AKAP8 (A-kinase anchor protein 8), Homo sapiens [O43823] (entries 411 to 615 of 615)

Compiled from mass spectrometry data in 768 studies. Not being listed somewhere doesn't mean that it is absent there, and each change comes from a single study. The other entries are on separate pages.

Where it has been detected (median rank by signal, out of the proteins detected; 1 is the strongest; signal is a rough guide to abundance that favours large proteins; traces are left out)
* OKF6/TERT1 cells  #2700 of 4100 (1 study)
* monocyte-derived mature dendritic cells  #2600 of 3800 (1 study)
* skin-derived mast cells  #2700 of 4100 (1 study)
* pancreas  #3300 of 6200 (1 study)
* HFFF2 cells (Homo sapiens with Human betaherpesvirus 5)  #3500 of 6800 (1 study)
* U251 cells  #3100 of 5400 (3 studies, 1800 to 3700)
* HPNE cells  #3000 of 4900 (1 study)
* endothelial cells  #2800 of 4300 (1 study)
* patient-derived glioblastoma cells  #2700 of 4100 (1 study)
* dermal lymphatic endothelial cells  #2900 of 4600 (1 study)
* skin organoid epidermis  #3600 of 7100 (1 study)
* LUHMES cells  #2900 of 4700 (2 studies, 2400 to 3500)
* OV231 cells  #3600 of 7200 (1 study)
* lung endothelial cells  #4000 of 8500 (1 study)
* HT-29 cells  #3700 of 7500 (5 studies, 1600 to 4900)
* osteoblasts  #3600 of 7100 (1 study)
* colorectal tumor  #3900 of 8000 (2 studies, 2800 to 5000)
* BJ-5ta cells  #3500 of 6400 (1 study)
* NT2-D1 cells  #3000 of 4800 (1 study)
* iPSC-derived cardiomyocyte differentiation culture  #2900 of 4400 (1 study)
* NCI-H23 cells  #3400 of 6100 (2 studies, 2300 to 4500)
* lung adenocarcinoma cells  #3700 of 7100 (2 studies, 1400 to 6000)
* HPAF-II cells  #3100 of 4900 (1 study)
* differentiated neural progenitor cells  #3400 of 5900 (1 study)
* kidney endothelial cells  #4100 of 8500 (1 study)
* CD34+ bone marrow cells  #2800 of 4100 (1 study)
* induced neurons  #3900 of 7600 (3 studies, 1200 to 4200)
* breast  #3400 of 5900 (1 study)
* ovarian tumor  #3800 of 7300 (3 studies, 2700 to 4600)
* keratinocytes  #3100 of 4900 (1 study)
* MFM223 and MDA-MB-231 cells  #3700 of 6900 (1 study)
* OVCAR-3 cells  #4200 of 8700 (2 studies, 4100 to 4200)
* AC16 cells  #3600 of 6500 (2 studies, 3100 to 4100)
* endothelial colony forming cells  #4100 of 8300 (1 study)
* cardiac organoids  #3300 of 5200 (2 studies, 2100 to 4400)
* pancreatic stellate cells  #2900 of 4200 (1 study)
* liver endothelial cells  #4200 of 8400 (1 study)
* HBEC3-KT cells  #3100 of 4600 (1 study)
* colon mucosa  #3200 of 4900 (1 study)
* choroid plexus organoids  #3600 of 6300 (1 study)
* cardiac endothelial cells  #4200 of 8400 (1 study)
* DKFZ-BT66 cells  #3500 of 5700 (1 study)
* HK-2 cells (Homo sapiens with Severe acute respiratory syndrome coronavirus 2)  #3000 of 4300 (1 study)
* bronchial epithelial cells  #3100 of 4600 (2 studies, 2500 to 3700)
* N/TERT keratinocytes  #3200 of 4700 (1 study)
* COR-L24 cells  #4300 of 8500 (1 study)
* HFFF2 cells  #3900 of 6700 (1 study)
* jejunal enteroids  #3900 of 6700 (1 study)
* SW1463 cells  #4400 of 8600 (1 study)
* cervical squamous cell carcinoma cells  #3800 of 6300 (1 study)
* kidney  #3900 of 6400 (1 study)
* pluripotent stem cells  #3600 of 5600 (1 study)
* blood outgrowth endothelial cells  #4400 of 8300 (1 study)
* hepatocytes  #3500 of 5200 (1 study)
* KM12C cells  #4000 of 6800 (1 study)
* kidney cortex  #3800 of 6200 (1 study)
* dermal microvascular endothelial cells  #4000 of 6700 (2 studies, 3100 to 4800)
* microglia  #4100 of 7200 (1 study)
* cholangiocytes  #4200 of 7500 (1 study)
* OECM-1 cells  #4100 of 6700 (1 study)
* umbilical vein endothelial cells  #3800 of 5900 (3 studies, 3700 to 3900)
* OV81.2 cells  #4300 of 7200 (1 study)
* iPSC-derived neurons  #4200 of 6900 (5 studies, 2400 to 5000)
* bronchial epithelial cells (Homo sapiens with Severe acute respiratory syndrome coronavirus 2)  #3700 of 5400 (1 study)
* iPSC-derived midbrain progenitor cells  #4300 of 6700 (1 study)
* soleus muscle  #4000 of 5800 (1 study)
* liver metastasis  #4500 of 7000 (1 study)
* esophagus  #4100 of 6000 (1 study)
* hepatic stellate cells  #4400 of 6400 (1 study)
* colon goblet cells  #4500 of 6800 (1 study)
* organotypic epidermis  #4600 of 6700 (1 study)
* melanoma  #4900 of 7400 (2 studies)
* head and neck squamous cell carcinoma tumor  #6200 of 9200 (1 study)

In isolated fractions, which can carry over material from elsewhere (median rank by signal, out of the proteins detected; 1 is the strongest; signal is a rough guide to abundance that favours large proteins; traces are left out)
* RPE1 cells, chromatin  #400 of 4600 (1 study)
* HEK293 cells, polysome fractions 11-20  #350 of 2300 (1 study)
* Huh7 cells, nucleus  #660 of 4200 (1 study)
* fibroblasts, nucleus (Homo sapiens with Murine respirovirus)  #870 of 6600 (1 study)
* fibroblasts, nucleus  #880 of 6600 (1 study)
* HEK293T cells, microsomes  #980 of 6400 (1 study)
* HEK293 cells, chromatin  #900 of 4500 (1 study)
* pancreatic ductal adenocarcinoma cells, secretome  #750 of 3100 (1 study)
* U2OS cells, chromatin  #810 of 3600 (2 studies, 790 to 840)
* HEK293T cells, REEP5-positive ER membrane vesicles  #830 of 3700 (1 study)
* H1299 cells, nuclear inclusions  #790 of 3300 (1 study)
* HEK293 cells, polysome fractions 9-10  #750 of 2900 (1 study)
* HCT116 cells, nucleus  #870 of 3700 (2 studies, 620 to 1100)
* HEK293 cells, Sarkosyl-soluble fraction  #960 of 3300 (1 study)
* rhabdomyosarcoma cells, membranes  #1200 of 4500 (1 study)
* HEK293F cells, nucleus  #1400 of 5100 (1 study)
* foreskin fibroblasts, nucleus  #1300 of 4500 (1 study)
* IMR-90 cells, insoluble fraction  #1900 of 7300 (1 study)

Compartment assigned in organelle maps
* nucleus  U2OS cells, NCI-H1568 cells, NCI-H1975 cells, NCI-H2009 cells, NCI-H727 cells, Flp-In 293 cells, HEK293 cells, SGBS preadipocytes, iNeurons, CFBE41o- cells

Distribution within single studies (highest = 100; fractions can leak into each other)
* haematopoietic and lymphoid cancer cell lines 100, autonomic ganglia cancer cell lines 91, esophagus cancer cell lines 85, bone cancer cell lines 80, down to thyroid cancer cells 38
* HCC1143 cells 100, HCC38 cells 53, HCC1419 cells 51, SUM149PT cells 51, down to T47D cells 35
* HCC1937 cells 100, HCC1599 cells 70, MDA-MB-468 cells 68, HCC2157 cells 63, down to MDA-MB-231 cells 48
* OCI-AML5 cells 100, KG-1a cells 79, OCI-AML2 cells 76, PLB-985 cells 74, down to ML-2 cells 38
* KYSE-270 cells 100, SU.86.86 cells 44, TT cells 32, COR-L24 cells 19
* Huh7 cells 100, Hep3B cells 98, PLC/PRF/5 cells 93, HuH-6 cells 87, down to SNU-387 cells 46
* Panc 10.05 cells 100, SW1990 cells 64, MIA PaCa-2 cells 59, HPAC cells 53, down to AsPC-1 cells 29
* PH5CH-LTm cells 100, PH5CM-LTb1 cells 90, Huh7 cells 80, Hep3B cells 78, down to SNU-387 cells 36
* MOLM-16 cells 100, K562 cells 70, NOMO-1 cells 49

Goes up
* dBET6-resistant vs parental — human A1847 ovarian cancer cells — 1.7-fold (n=4)
* SARS-CoV-2 infection vs mock — primary human brain astrocytes cultured from healthy cortical tissue — 1.5-fold (n=3)
* HIV-1 and SARS-CoV-2 co-infection vs mock — primary human brain astrocytes cultured from healthy cortical tissue — 1.9-fold (n=3)
* colorectal cancer tumor vs adjacent normal tissue — colon tissue from colorectal cancer patients — 1.6-fold (n=45)
* neoplastic parenchyma vs histologically healthy acinar parenchyma — microdissected parenchymal regions of pancreas from pancreatic ductal adenocarcinoma patients — 3.8-fold (n=9)
* invasive carcinoma vs FOXJ1-negative epithelium — laser-microdissected epithelial cells from human fallopian tube lesions and high-grade serous carcinoma — 1.7-fold (n=6)
* HCMV infection (48 h) vs mock, in ZAP knockout cells — human HFF-1 foreskin fibroblasts — 1.6-fold (n=4)
* iPSC 201B7 vs parental dermal fibroblasts — human induced pluripotent stem cells 201B7 vs human dermal fibroblasts HDF1388 in culture — 2.7-fold (n=3)
* HSV-1 (MOI 1, 5 days) vs mock infection — human iPSC-derived (KOLF2.1J) neurons differentiated for 21 days — 1.7-fold (n=3)
* day 7 of differentiation vs day 0 iPSCs — human Ff-I01 iPSCs differentiated into hepatocyte-like cells in 2D culture — 1.6-fold (n=3)
* day 17 of differentiation vs day 0 iPSCs — human Ff-I01 iPSCs differentiated into hepatocyte-like cells in 2D culture — 1.8-fold (n=2)
* chronic BRAF-inhibitor resistant vs parental, both DMSO-treated — human K029A melanoma cells — 1.4-fold (n=3)
* PUM2 siRNA vs non-targeting siRNA — human KGN granulosa tumor cells — 2.4-fold (n=3)
* differentiation day 1 (24 h) vs proliferating myoblasts (day -1) — immortalized human KM155C25 skeletal muscle satellite cells — 1.3-fold (n=3)
* hepatocellular carcinoma tumor vs adjacent non-tumor tissue — liver tissue from patients with hepatocellular carcinoma — 1.8-fold (n=124)
* co-culture with neural progenitor cells vs spheroids alone — human MCF-7 breast cancer cells FACS-sorted from 3D spheroids — 1.3-fold (n=4)
* IGF1 supplementation vs none, day 3 of differentiation — primary human myotubes differentiated in culture from skeletal muscle myoblasts in serum-free medium — 1.9-fold (n=4)
* IGF1 supplementation vs none, day 7 of differentiation — primary human myotubes differentiated in culture from skeletal muscle myoblasts in serum-free medium — 1.6-fold (n=4)
* day 10 vs day 1 of differentiation, with IGF1 — primary human myotubes differentiated in culture from skeletal muscle myoblasts in serum-free medium — 2-fold (n=4)
* acinar cell carcinoma vs normal — formalin-fixed paraffin-embedded pancreas tissue from people — 1.8-fold (n=9)
* pancreatoblastoma vs normal — formalin-fixed paraffin-embedded pancreas tissue from people — 3.3-fold (n=9)
* pancreatic ductal adenocarcinoma vs normal — formalin-fixed paraffin-embedded pancreas tissue from people — 2.1-fold (n=9)
* pancreatoblastoma vs acinar cell carcinoma — formalin-fixed paraffin-embedded pancreas tissue from people — 1.7-fold (n=10)
* retinoic acid then retinoic acid plus TPA in 10% FBS for 6 days vs undifferentiated — human SH-SY5Y neuroblastoma cells — 1.5-fold (n=3)
* FB23-2 (8 µM, 24 h) vs DMSO — patient-derived SU-DIPGXIII diffuse midline glioma cells — 1.6-fold (n=3)
* 32 °C vs 37 °C in non-silencing control cells — human U-2 OS osteosarcoma cells — 1.8-fold (n=4)
* 32 °C vs 37 °C in CPSF6 knockdown cells — human U-2 OS osteosarcoma cells — 1.7-fold (n=4)

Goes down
* osteogenic induction for 14 days vs growth medium (day 0), mock control cells — human ASC/TERT1 adipose-derived mesenchymal stem cells carrying an empty vector — 1.7-fold (n=3)
* day 70 vs day 0 of differentiation — human cerebral organoids derived from stem cells — 1.6-fold (n=4)
* day 120 vs day 0 of differentiation — human cerebral organoids derived from stem cells — 1.8-fold (n=4)
* cortical organoids (IDMA medium) vs undifferentiated iPSCs — 10-week cortical organoids differentiated from human induced pluripotent stem cells vs human induced pluripotent stem cells (UCLiOO017-A-1 line) — 17-fold (n=3)
* conversion into adipocyte-like cells vs non-converted fibroblasts — normal human dermal fibroblasts cultured in vitro — 6.6-fold (n=6)
* 5 µM FRB44 vs untreated — patient-derived GNS166 glioma stem cells cultured as adherent neural stem cell cultures — 1.6-fold (n=4)
* 5 µM FRB56 vs untreated — patient-derived GNS166 glioma stem cells cultured as adherent neural stem cell cultures — 1.7-fold (n=4)
* ionizing radiation-induced senescence vs proliferating cells — human hTERT RPE-1 retinal pigment epithelial cells — 2.3-fold (n=4)
* day 7 vs day 0 of differentiation — human imBMEP-A immortalized bone marrow erythroid progenitor cells — 3.2-fold (n=8)
* day 2 vs day 0 of neuronal differentiation — H9 human embryonic stem cells differentiating into induced neurons by NGN2 induction — 1.6-fold (n=2)
* day 4 vs day 0 of neuronal differentiation — H9 human embryonic stem cells differentiating into induced neurons by NGN2 induction — 1.7-fold (n=2)
* day 6 vs day 0 of neuronal differentiation — H9 human embryonic stem cells differentiating into induced neurons by NGN2 induction — 1.7-fold (n=2)
* day 8 vs day 0 of neuronal differentiation — H9 human embryonic stem cells differentiating into induced neurons by NGN2 induction — 2-fold (n=2); this study has 2 more such comparisons
* ATG12 knockout vs wild type — human H9 embryonic stem cell-derived induced neurons at day 20 of differentiation — 1.3-fold (n=4)
* day 7 of neuronal induction vs undifferentiated iPSCs — human iPSC-derived cells carrying doxycycline-inducible NGN2, cultured feeder-free — 1.7-fold (n=3)
* day 14 of neuronal induction vs undifferentiated iPSCs — human iPSC-derived cells carrying doxycycline-inducible NGN2, cultured feeder-free — 1.9-fold (n=3)
* day 60 vs day 5 of maturation, cTnC D65A mutant — human iPSC-derived cardiomyocytes — 6.1-fold (n=3)
* day 21 of neuronal differentiation vs undifferentiated iPSCs — human KOLF2.1J iPSCs differentiated into neurons in culture — 1.9-fold (n=5)
* day 28 of neuronal differentiation vs undifferentiated iPSCs — human KOLF2.1J iPSCs differentiated into neurons in culture — 2.3-fold (n=5)
* heat shock (0 h recovery) vs mock shock — NP-40-soluble proteins of human K562 cells — 1.3-fold (n=3)
* heat shock (1 h recovery) vs mock shock — NP-40-soluble proteins of human K562 cells — 1.3-fold (n=3)
* heat shock (2 h recovery) vs mock shock — NP-40-soluble proteins of human K562 cells — 1.4-fold (n=3)
* aortic valve stenosis vs mitral valve regurgitation — left ventricular myocardial tissue of human adults — 1.9-fold (n=17)
* apalutamide-resistant vs parental — human LNCaP prostate cancer cells grown as 3D organoids in matrix — 2.5-fold (n=4)
* M1 macrophages vs monocytes — monocyte-derived myeloid cells from healthy human blood donors vs monocytes from healthy human blood donors — 2-fold (n=3)
* M2 macrophages vs monocytes — monocyte-derived myeloid cells from healthy human blood donors vs monocytes from healthy human blood donors — 2.2-fold (n=3)
* palbociclib (7 days) vs DMSO, in serum-containing medium — human MDA-MB-231 breast cancer cells — 1.6-fold (n=2)
* palbociclib (7 days) vs DMSO, serum-free medium for the last 24 h — human MDA-MB-231 breast cancer cells — 1.6-fold (n=3)
* radioresistant vs parental (radiosensitive) — human MDA-MB-231 triple-negative breast cancer cells — 1.9-fold (n=3)
* day 8 vs day 0 of neuronal induction, 2D culture — human ReNcell neural stem cells differentiated into neurons — 2.7-fold (n=2)
* day 18 vs day 0 of neuronal induction, 2D culture — human ReNcell neural stem cells differentiated into neurons — 2.6-fold (n=2)
* day 3 vs day 0 of neuronal induction, 3D culture — human ReNcell neural stem cells differentiated into neurons — 2-fold (n=2)
* day 8 vs day 0 of neuronal induction, 3D culture — human ReNcell neural stem cells differentiated into neurons — 1.9-fold (n=2)
* 6 h recovery vs no recovery after 1.75 mM formaldehyde, wild type — DNA-cross-linked proteins purified (PxP) from human RPE1 cells — 2-fold (n=3)
* 10 µM TBBPA vs DMSO (4 days) — in vitro differentiated human SGBS adipocytes — 1.7-fold (n=4)
* 10 µM TCBPA vs DMSO (4 days) — in vitro differentiated human SGBS adipocytes — 1.5-fold (n=4)
* 10 µM TCBPA vs DMSO (8 days) — in vitro differentiated human SGBS adipocytes — 1.5-fold (n=4)

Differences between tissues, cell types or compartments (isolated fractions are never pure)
* cancer-associated fibroblasts vs cancer cell lines — Homo sapiens — 1.6-fold lower (n=3)
* nucleus vs cytosol, resting cells — Homo sapiens CD4+ T cells — 5.5-fold higher (n=3)
* nucleus vs cytoplasm in mock-infected cells — Homo sapiens cultured cells — 40-fold higher (n=4)
* epithelium overlying fibroblastic foci vs IPF alveoli — laser-capture microdissected formalin-fixed lung tissue from humans — 3-fold lower (n=11)
* foreskin fibroblasts vs H9 embryonic stem cells — Homo sapiens — 1.3-fold lower (n=3)
* nuclear vs cytoplasmic fraction, mock-infected — Homo sapiens foreskin fibroblasts — 11-fold higher (n=3)
* nuclear fraction vs cytoplasmic fraction — Homo sapiens HEK293F cells — quantified only in nucleus input (n=4)
* microsomes vs cell lysate — human HEK293T cells expressing cleavable epitope-tagged SEC61b — 1.4-fold higher (n=3)
* HT-29 cells vs iPSCs — Homo sapiens — 1.4-fold lower (n=3)
* neurites vs somata, wild-type ZNF804A — Homo sapiens iPSC-derived cortical neurons — 3.1-fold lower (n=5)
* 100,000 g pellet vs 10,000 g pellet — extracellular vesicles from conditioned medium of human Jurkat cells — 5.4-fold higher (n=3)
* liver sinusoidal endothelial cells vs hepatocytes — Homo sapiens — 2.7-fold higher (n=3)
* nucleus vs whole cell input — human neural stem cells — 1.5-fold higher (n=4)
* nucleus vs cytosol — human neural stem cells — 2-fold higher (n=4)

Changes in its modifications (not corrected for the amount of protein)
* K360 acetylation (O43823): MS-275 (3 µM, 24 h) vs untreated — human HAP1 cells — 1.4-fold lower (n=3)
* K396 acetylation (O43823): HDAC3 knockout with catalytically inactive HDAC3 vs wild type — human HAP1 cells — 1.4-fold higher (n=3)
* S112 phosphorylation (O43823): cisplatin for 24 h vs untreated, V5-CT45 cells — human OVCAR5 ovarian cancer cells — quantified only in CT45 cisplatin 24h (n=4)
* S112 phosphorylation (O43823): vvDD-IL2 vaccinia virus infection vs mock — human PANC-1 pancreatic carcinoma cells — 2.8-fold higher (n=4)
* S112 phosphorylation (O43823): DYRK1B-SFB overexpression (doxycycline, 36 h) vs DYRK1B control line — human RPE1 epithelial cells — 2.1-fold higher (n=2)
* S199 phosphorylation (O43823): vvDD-IL2 vaccinia virus infection vs mock — human PANC-1 pancreatic carcinoma cells — 3.4-fold higher (n=4)
* S323 phosphorylation (O43823): DYRK1B-SFB overexpression (doxycycline, 36 h) vs DYRK1B control line — human RPE1 epithelial cells — 1.5-fold higher (n=2)
* S323 phosphorylation (O43823): LB-100 (4 µM, 12 h) vs untreated — human SW-480 colorectal adenocarcinoma cells — 2.1-fold lower (n=4)
* S323 and/or S328 phosphorylation (O43823): vvDD-IL2 vaccinia virus infection vs mock — human PANC-1 pancreatic carcinoma cells — 1.4-fold higher (n=4)
* S328 phosphorylation (O43823): monkeypox virus infection (24 h) vs mock — human foreskin fibroblast HFF-1 cells — quantified only in MPXV 24 h (n=5)
* S328 phosphorylation (O43823): okadaic acid vs untreated — human retinal pigment epithelial cells — 1.7-fold lower (n=3)
* S328 phosphorylation (O43823): DYRK1B-SFB overexpression (doxycycline, 36 h) vs DYRK1B control line — human RPE1 epithelial cells — 1.3-fold higher (n=2)
* S328 phosphorylation (O43823): kinase-dead DYRK1A(K188R)-SFB vs wild-type DYRK1A-SFB overexpression — human RPE-1 retinal pigment epithelial cells — 1.4-fold lower (n=4)
* S328 phosphorylation (O43823): LB-100 (4 µM, 12 h) vs untreated — human SW-480 colorectal adenocarcinoma cells — 2-fold lower (n=4)
* S339 phosphorylation (O43823): hydrocortisone (2.75 µM, 48 h) vs vehicle — human H1944 lung adenocarcinoma cells grown after hormone deprivation — 7.5-fold higher (n=3)
* S339 phosphorylation (O43823): PIM3 overexpression vs control — human liver cancer cells — 1.8-fold lower (n=3)
* S339 phosphorylation (O43823): cisplatin for 24 h vs untreated, V5 control cells — human OVCAR5 ovarian cancer cells — 3.7-fold higher (n=4)
* S339 phosphorylation (O43823): cisplatin for 24 h vs untreated, V5-CT45 cells — human OVCAR5 ovarian cancer cells — 3.1-fold higher (n=4)
* S339 phosphorylation (O43823): GLP-1 (100 nM) vs buffer with 10 mM glucose — human pancreatic islets from an organ donor — 15-fold higher (n=4)
* S339 phosphorylation (O43823): 2 µM rosiglitazone vs solvent control — differentiated human SGBS adipocytes at day 12 — quantified only in rosiglitazone (n=4)
* S339 phosphorylation (O43823): differentiated adipocytes (solvent) vs preadipocytes — differentiated human SGBS adipocytes at day 12 vs human SGBS preadipocytes — quantified only in preadipocytes (n=4)
* S685 phosphorylation (O43823): 10% serum (10 min) vs untreated — human MIA PaCa-2 cells — 41-fold lower (n=4)
* S685 phosphorylation (O43823): vvDD-IL2 vaccinia virus infection vs mock — human PANC-1 pancreatic carcinoma cells — 1.3-fold higher (n=4)
* Y311 phosphotyrosine (O43823): BTK L528W vs wild-type BTK, both DMSO-treated — human TMD8 lymphoma cells expressing BTK — 1.4-fold lower (n=2)
* Y311 phosphotyrosine (O43823): pirtobrutinib vs DMSO in wild-type BTK cells — human TMD8 lymphoma cells expressing BTK — 1.5-fold lower (n=2)
* Y311 phosphotyrosine (O43823): pirtobrutinib vs DMSO in BTK L528W cells — human TMD8 lymphoma cells expressing BTK — 2.4-fold lower (n=3)